RPL14 – Large ribosomal subunit protein eL14 in Equus caballus

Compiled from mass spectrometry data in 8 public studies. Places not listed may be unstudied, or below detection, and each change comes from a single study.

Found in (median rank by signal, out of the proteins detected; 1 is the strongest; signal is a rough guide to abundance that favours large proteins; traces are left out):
- articular cartilage; #150 of 3000 (1 study)
- endometrium; #310 of 2000 (1 study)
- dental pulp; #300 of 880 (1 study)
- superficial digital flexor tendon; #720 of 4600 (1 study)
- left ventricle; #880 of 4500 (1 study)
- common digital extensor tendon; #880 of 3800 (1 study)
- right ventricle; #990 of 4600 (1 study)
- deep digital flexor tendon; #960 of 3900 (1 study)
- left atrium; #1100 of 3100 (3 studies, 870 to 1600)
- right atrium; #1500 of 3900 (2 studies, 1100 to 1900)
- myofibroblasts; #1700 of 3200 (1 study)